== LOC100808747 – Small ribosomal subunit protein eS1, Glycine max [C6TLT3] ==

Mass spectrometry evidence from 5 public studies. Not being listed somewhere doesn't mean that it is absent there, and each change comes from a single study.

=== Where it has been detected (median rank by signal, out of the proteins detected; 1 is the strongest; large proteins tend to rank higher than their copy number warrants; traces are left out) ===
- tofu  no. 180 of 1300 (1 study)
- seed  no. 420 of 3500 (1 study)
- radicle  no. 430 of 3100 (1 study)
- miso (microbial community with Glycine max)  no. 290 of 1200 (1 study)
- tempeh (microbial community with Glycine max)  no. 390 of 1100 (1 study)
- root  no. 1000 of 5500 (1 study)
- alternative protein food  no. 1500 of 4300 (1 study)